**Cryzl2 – Quinone oxidoreductase-like protein 2, Mus musculus**

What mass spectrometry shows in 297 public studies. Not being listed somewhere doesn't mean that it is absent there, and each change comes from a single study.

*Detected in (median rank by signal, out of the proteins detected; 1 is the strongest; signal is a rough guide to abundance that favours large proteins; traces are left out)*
- kidney; #290 of 4800 (28 studies, middle half 200 to 430)
- kidney tubules; #570 of 6100 (2 studies, 460 to 680)
- visceral adipose tissue; #1200 of 8700 (1 study)
- nucleus pulposus; #870 of 4300 (1 study)
- splenic red pulp macrophages; #1200 of 6400 (1 study)
- kidney cortex; #640 of 1700 (2 studies, 130 to 1100)
- hepatocytes; #1300 of 4900 (4 studies, 460 to 1600)
- kidney (Mus musculus with Mouse kidney parvovirus); #850 of 2100 (1 study)
- glomerulus; #1200 of 4100 (4 studies, 460 to 1700)
- forebrain; #1700 of 7600 (1 study)
- urine; #880 of 2000 (1 study)
- brown adipose tissue; #1400 of 4600 (9 studies, middle half 1200 to 1700)
- podocytes; #1200 of 3500 (1 study)
- pancreatic islets; #1600 of 5900 (5 studies, 1600 to 2200)
- cerebellum; #1500 of 4800 (8 studies, middle half 960 to 2200)
- brain endothelial cells; #1400 of 4300 (5 studies, 880 to 1800)
- midbrain; #1600 of 5100 (1 study)
- gonadal adipose tissue; #1800 of 6400 (1 study)
- mesangial cells; #1400 of 3500 (1 study)
- gonadal white adipocytes; #2000 of 7600 (1 study)
- subcutaneous adipose tissue; #1800 of 6200 (2 studies, 1200 to 2400)
- liver; #1700 of 5100 (80 studies, middle half 1300 to 2100)
- adipose tissue; #1900 of 6500 (1 study)
- dentate gyrus; #1700 of 4700 (1 study)
- microglia; #2000 of 6300 (7 studies, 950 to 3200)
- Y1 cells; #1500 of 3400 (1 study)
- epididymal white adipose tissue; #1900 of 5500 (4 studies, 1200 to 2800)
- ventral tegmental area; #1500 of 3200 (1 study)
- sciatic nerve; #2300 of 6700 (4 studies, 1600 to 3200)
- hypothalamus; #2300 of 6300 (5 studies, 2000 to 3900)
- ovary; #2400 of 6900 (2 studies)
- kidney glomerulus; #2700 of 8800 (1 study)
- thalamus; #2800 of 8800 (1 study)
- aortic root; #1500 of 2400 (1 study)
- cortex; #2400 of 6700 (1 study)
- sperm; #1900 of 3800 (2 studies, 1500 to 2300)
- liver-recruited macrophages; #2100 of 4600 (1 study)
- astrocytes; #2700 of 6800 (2 studies, 970 to 4300)
- olfactory bulb; #1700 of 2800 (1 study)
- spinal cord; #1900 of 3500 (3 studies, 1600 to 1900)
- brain; #2500 of 6000 (26 studies, middle half 1900 to 3400)
- glomeruli; #3300 of 9700 (1 study)
- primary hepatocytes; #2400 of 4900 (2 studies, 1700 to 3200)
- subcutaneous white adipose tissue; #2700 of 6100 (3 studies, 2300 to 3000)
- heart left ventricle; #2300 of 4200 (1 study)
- right atrium; #2600 of 5500 (2 studies, 2500 to 2700)
- lung; #3000 of 7300 (8 studies, middle half 2400 to 3800)
- spleen; #3200 of 8200 (4 studies, 2600 to 3500)
- hippocampus; #2700 of 5300 (19 studies, middle half 2500 to 3500)
- alveolar macrophages; #2400 of 4000 (1 study)
- osteoclasts; #2200 of 3400 (1 study)
- AML cells; #2900 of 5600 (1 study)
- glomerular endothelial cells; #2400 of 4000 (1 study)
- testis; #3300 of 7200 (5 studies, 2400 to 3800)
- spinal cord macrophages; #3500 of 8400 (1 study)
- pancreas; #3400 of 7400 (2 studies)
- granulosa cells; #2200 of 3200 (1 study)
- sublingual gland; #2500 of 3900 (1 study)
- cultured microglia; #3300 of 7000 (1 study)
- alveolar type 2 cells; #2500 of 3700 (1 study)
- prefrontal cortex; #3200 of 6200 (1 study)
- left atrium; #3000 of 5300 (2 studies, 2800 to 3200)
- dorsal root ganglion; #3700 of 7900 (3 studies, 3200 to 4200)
- gastric epithelial cells; #2800 of 4400 (1 study)
- nucleus accumbens; #3100 of 5400 (1 study)
- cerebral cortex; #3500 of 6900 (6 studies, 3200 to 4400)
- B cells; #3700 of 7500 (1 study)
- thoracic aorta; #3800 of 7900 (1 study)
- liver endothelial cells; #2800 of 4100 (1 study)
- peritoneal mast cells; #3000 of 4700 (1 study)
- pericytes; #3100 of 5000 (1 study)
- cardiomyocytes; #3400 of 5800 (2 studies, 2700 to 4000)
- heart; #3100 of 4800 (6 studies, 2300 to 3600)
- striatum; #3400 of 5700 (3 studies, 2500 to 3700)
- bone marrow; #4000 of 7600 (2 studies, 3800 to 4100)
- right ventricle; #3300 of 5100 (1 study)
- colon epithelium (Mus musculus with Citrobacter rodentium); #3700 of 6300 (1 study)
- colon; #3900 of 6800 (2 studies, 3200 to 4600)
- left ventricle; #3300 of 4900 (1 study)
- calvarial osteoblasts; #3300 of 4800 (1 study)
- intestinal epithelial cells; #4100 of 7300 (1 study)
- stomach; #4300 of 7700 (3 studies, 3900 to 4500)
- colon epithelial cells; #4300 of 6800 (3 studies, 2500 to 4500)
- peritoneal macrophages; #4300 of 6800 (1 study)
- liver sinusoidal endothelial cells; #4300 of 6500 (1 study)
- neuroblastoma tumor; #4900 of 8200 (2 studies, 4100 to 5700)
- CD4+ T cells; #4600 of 7100 (2 studies, 4500 to 4800)
- large intestine; #4900 of 7300 (1 study)
- CD8+ T cells; #5000 of 7700 (1 study)
- thymus; #5200 of 8000 (1 study)
- retina; #5100 of 7500 (2 studies, 4900 to 5200)
- hippocampal graft (Homo sapiens with Mus musculus); #5200 of 7600 (1 study)
- blood progenitor cells; #5600 of 8300 (1 study)

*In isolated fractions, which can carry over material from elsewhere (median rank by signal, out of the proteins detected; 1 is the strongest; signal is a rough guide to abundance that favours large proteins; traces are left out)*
- kidney, mitochondria; #51 of 1100 (2 studies, 35 to 67)
- kidney, extracted fraction; #160 of 2300 (1 study)
- kidney tubular epithelial cells, mitochondria; #160 of 1400 (1 study)
- kidney, nuclear extract; #380 of 7200 (1 study)
- liver, mitochondria; #380 of 1600 (3 studies, 200 to 700)
- brown adipose tissue, mitochondria; #560 of 2700 (2 studies, 320 to 790)
- brain, mitochondria; #770 of 3100 (1 study)
- liver, cytoplasm; #1500 of 6600 (1 study)
- liver, nuclear extract; #1700 of 6500 (1 study)
- brain microvessels, microvascular fragments; #2100 of 9100 (1 study)
- gonadal white adipocytes, culture medium; #1900 of 6900 (1 study)

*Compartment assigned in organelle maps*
- mitochondrion; liver

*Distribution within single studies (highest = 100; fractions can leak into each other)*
- kidney mitochondria 100, liver mitochondria 13, brown adipose tissue mitochondria 3, heart mitochondria 1
- right atrium 100, left atrium 61, right ventricle 38, left ventricle 38
- podocytes 100, mesangial cells 99, glomerular endothelial cells 28
- kidney 100, liver 20, brain 14
- kidney 100, lung 2, spleen 1
- microglia 100, cultured microglia 37
- kidney 100, liver 24, brain 17
- kidney 100, gonadal adipose tissue 18, subcutaneous white adipose tissue 13, liver 10, down to large intestine 4
- dorsal spinal cord 100, sciatic nerve 35, dorsal root ganglion 18, paw skin 4

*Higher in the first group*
- whole aorta of Srf-floxed mice treated with tamoxifen; smooth muscle Srf knockout vs Cre-negative control: 1.5× (n=6)
- brain of C57BL/6J mice; 4 weeks vs 1 week of age: 2.5× (n=9)
- corpus callosum of mice; lysolecithin lesion at 14 dpi vs no injection: 2.3× (n=5)
- ultrapure mitochondria isolated from hearts of 17-week-old mice; Ssbp1 knockout vs control: 1.6× (n=5)
- hearts of mice; AAV wild-type Rbm20 vs PBS, in wild-type mice: 1.8× (n=4)
- hearts of adult C57BL/6J mice; Alpk3 W1538X mutant (control AAV9) vs wild type: 1.7× (n=5)
- hippocampus of female mice; Tg-SwDI vs wild type, both placebo treated: 1.5× (n=4)
- kidney of C57BL/6J mice; 4 weeks vs 1 week of age: 3.8× (n=10)
- livers of 5-week-old HyD-LIR flox/flox mice; hepatocyte-specific HyD-LIR-Venus expression (Alb-Cre) vs HyD-LIR flox/flox control without Cre: 1.6×
- lung tissue of mice; bleomycin vs saline, in Vcan heterozygous mice: quantified only in Vcan+/- bleomycin (n=3)
- primary hepatocytes isolated from liver of adult male C57BL/6NTac mice and 2D-cultured vs liver of adult male C57BL/6NTac mice; 24 h 2D culture of primary hepatocytes vs whole liver: 2.3× (n=8)
- back skin of adult mice; cligosiban vs vehicle gel, both with imiquimod: 1.8× (n=6)
- synaptic membrane fraction from striatum of mice; glutamatergic neuron-specific Fbxo7 knockout vs wild type: 1.8× (n=3)
- subcutaneous white adipose tissue of male C57BL/6J mice; cold (5 °C) vs thermoneutral (30 °C), 3 weeks: 1.8× (n=5)
- superior mesenteric artery of 14-week-old mice; smooth muscle-specific LRP1 knockout vs wild type: 1.5× (n=4)
- testis of 11-month-old male mice; human aromatase overexpression (AROM+) vs wild type: 1.5× (n=3)
- testes of adult mice; Mov10l1 conditional knockout vs littermate control: 2× (n=5)

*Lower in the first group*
- primary B cells from mouse lymph nodes, activated in culture; LPS + IL-4 stimulation vs naive: 3× (n=3)
- CD19+ B cells sorted from lymph nodes of adult C57BL/6 mice; LPS and IL-4 (24 h) vs naive: 2.4× (n=3)
- B cells purified from lymph nodes of adult C57BL/6 mice; anti-CD40 + IL-4 (40 h) vs naive: 2.4× (n=3)
- B cells purified from lymph nodes of adult C57BL/6 mice; anti-IgM (40 h) vs naive: 2.3× (n=3)
- B cells purified from lymph nodes of adult C57BL/6 mice; anti-IgM + anti-CD40 (40 h) vs naive: 2× (n=3)
- B cells purified from lymph nodes of adult C57BL/6 mice; anti-IgM + anti-CD40 + IL-4 (40 h) vs naive: 2× (n=3)
- B cells purified from lymph nodes of adult C57BL/6 mice; anti-IgM + IL-4 (40 h) vs naive: 1.9× (n=3)
- Ly6C-high CD11b-low monocytes (homeostatic osteoclast precursors) sorted from bone marrow of mice; chronic inflammation vs control, in CD11b-low precursors: 1.6× (n=4)
- interscapular brown adipose tissue of mice; high-fat diet vs normal chow diet: 1.7× (n=4)
- EpCAM+ colonic epithelial cells sorted from distal colon of C57BL/6 mice; wild-type C. rodentium-attached cells (6 dpi) vs uninfected: 2.5× (n=3)
- EpCAM+ colonic epithelial cells sorted from distal colon of C57BL/6 mice; CRM12 C. rodentium-attached cells (6 dpi) vs uninfected: 1.9× (n=3)
- epididymal visceral white adipose tissue of mice; 4 weeks high-fat diet then 4 weeks chow vs 8 weeks regular chow: 2.7× (n=5)
- intestinal epithelial cells isolated from the colon of mice; wild-type Citrobacter rodentium infection vs uninfected: 1.8× (n=2)
- kidney of adult mice; unilateral ureteral obstruction vs sham operation: 6.6× (n=5)
- kidney of mice with hepatocyte-specific Uox deletion and control mice; liver-specific Uox knockout vs control: 1.6× (n=6)
- Lin-negative leukemia stem cells sorted from spleens of leukemic mice; Slc6a6 (TauT) knockout vs wild type: 3.3× (n=5)
- oocytes isolated from mouse ovaries; postnatal day 5 vs day 2: quantified only in P2 (n=6)
- sciatic nerve of 4-week-old male mice; spared nerve injury vs sham surgery, 14 days after: 1.5× (n=6)

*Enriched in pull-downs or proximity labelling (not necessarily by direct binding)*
- pull-downs with avidin beads from mouse liver lysate; RACK2 pull-down vs beads without RACK2, both with 10 uM KIKIC peptide: 2.1× (n=2)

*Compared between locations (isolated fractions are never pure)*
- Mus musculus; isolated brain endothelial cells vs full brain tissue: 1.6× higher (n=4)
- Mus musculus; cTECs vs mTECs: 1.5× lower (n=3)
- Mus musculus; dorsal spinal cord vs dorsal root ganglia: 5.5× higher (n=6)
- Mus musculus mitochondria; heart vs brown adipose tissue: 8.6× lower (n=5)
- Mus musculus mitochondria; kidney vs liver: 7.8× higher (n=5)
- Mus musculus; kidney vs brain: 7.3× higher (n=2)
- Mus musculus; kidney vs brain: 5.9× higher (n=2)
- Mus musculus nuclear extract; kidney vs liver, ZT4: 6.4× higher (n=3)
- Mus musculus nuclear extract; kidney vs liver, ZT7: 7.1× higher (n=3)
- Mus musculus nuclear extract; kidney vs liver, ZT10: 11× higher (n=3)
- Mus musculus mitochondria; liver vs heart: 37× higher (n=5)
- Mus musculus; liver vs kidney: 1.4× lower (n=4)
- Mus musculus; liver vs brain: 1.4× higher (n=2)
- Mus musculus; lung vs kidney: 60× lower (n=3)
- Mus musculus nuclear extract; lung vs liver, ZT7: 2.9× lower (n=3)
- Mus musculus nuclear extract; lung vs liver, ZT10: 4.4× lower (n=3)
- Mus musculus; mesangial cells vs endothelial cells: 2.8× higher (n=5)
- Mus musculus; sorted mast cells vs total peritoneal exudate cells: 5.7× higher (n=6)
- Mus musculus; podocytes vs endothelial cells: 3.6× higher (n=5)
- heart tissue of mice; right atrium vs right ventricle: 2.5× higher (n=3)